Rattus norvegicus Major urinary protein 5 (Mup4l1)

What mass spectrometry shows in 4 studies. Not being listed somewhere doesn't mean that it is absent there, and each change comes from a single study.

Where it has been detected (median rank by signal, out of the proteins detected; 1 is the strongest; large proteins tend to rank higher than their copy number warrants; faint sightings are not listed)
blood plasma | #37 of 230 (1 study)
urine | #320 of 1900 (1 study)
kidney | #750 of 3800 (2 studies, 260 to 1200)

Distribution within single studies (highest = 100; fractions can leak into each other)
kidney 100

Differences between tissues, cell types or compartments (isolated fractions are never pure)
lung vs kidney, in Rattus norvegicus: quantified only in kidney (n=4)
testis vs kidney, in Rattus norvegicus: quantified only in kidney (n=4)